**Chloride conductance regulatory protein ICln (At5g62290), Arabidopsis thaliana**

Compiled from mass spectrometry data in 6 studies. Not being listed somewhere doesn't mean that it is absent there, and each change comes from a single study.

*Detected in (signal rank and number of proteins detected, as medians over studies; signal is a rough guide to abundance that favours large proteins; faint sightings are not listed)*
- seedling  no. 3000 of 5800 (3 studies, 1600 to 3300)
- whole plant  no. 5200 of 8500 (2 studies, 3500 to 7000)

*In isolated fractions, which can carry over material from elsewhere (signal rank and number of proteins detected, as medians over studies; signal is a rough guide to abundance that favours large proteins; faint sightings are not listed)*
- cell suspension culture, soluble fraction  no. 800 of 6000 (1 study)